**cysP Thiosulfate-binding protein, Pseudomonas aeruginosa**

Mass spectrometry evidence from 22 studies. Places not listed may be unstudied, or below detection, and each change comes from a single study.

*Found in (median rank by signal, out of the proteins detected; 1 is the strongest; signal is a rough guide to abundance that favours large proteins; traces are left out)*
pellicle biofilm; no. 81 of 1800 (1 study)
cultured cells (Pseudomonas aeruginosa with Pseudomonas phage WCHPA-P1); no. 340 of 3400 (1 study)
cultured cells; no. 410 of 2700 (15 studies, middle half 270 to 790)
cultured cells (Pseudomonas aeruginosa with Pseudomonas phage phiKZ); no. 650 of 3000 (2 studies, 320 to 970)
intracellular in epithelial cells (Pseudomonas aeruginosa with Homo sapiens); no. 890 of 4200 (1 study)

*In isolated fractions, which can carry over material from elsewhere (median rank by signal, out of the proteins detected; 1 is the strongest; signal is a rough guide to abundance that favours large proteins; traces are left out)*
cultured cells, culture medium; no. 49 of 520 (2 studies, 26 to 72)
cultured cells, cell surface; no. 81 of 930 (1 study)
cultured cells, membranes; no. 600 of 3600 (1 study)
cultured cells, soluble fraction; no. 520 of 2200 (1 study)

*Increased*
hydrogen peroxide (2 h) vs untreated 2 h control, in Pseudomonas aeruginosa clinical isolate LESB58 grown in cation-adjusted Mueller-Hinton broth: 1.8x (n=4)

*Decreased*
aztreonam (4 h) vs untreated 4 h control, in Pseudomonas aeruginosa clinical isolate LESB58 grown in cation-adjusted Mueller-Hinton broth: 10x (n=4)
carbenicillin (4 h) vs untreated 4 h control, in Pseudomonas aeruginosa clinical isolate LESB58 grown in cation-adjusted Mueller-Hinton broth: 15x (n=4)
piperacillin (4 h) vs untreated 4 h control, in Pseudomonas aeruginosa clinical isolate LESB58 grown in cation-adjusted Mueller-Hinton broth: 7.6x (n=4)
hydrogen peroxide (2 h) vs untreated 2 h control, in Pseudomonas aeruginosa clinical isolate LESlike1 grown in cation-adjusted Mueller-Hinton broth: 2.2x (n=4)
carbenicillin (4 h) vs untreated 4 h control, in Pseudomonas aeruginosa clinical isolate LESlike1 grown in cation-adjusted Mueller-Hinton broth: 2.9x (n=4)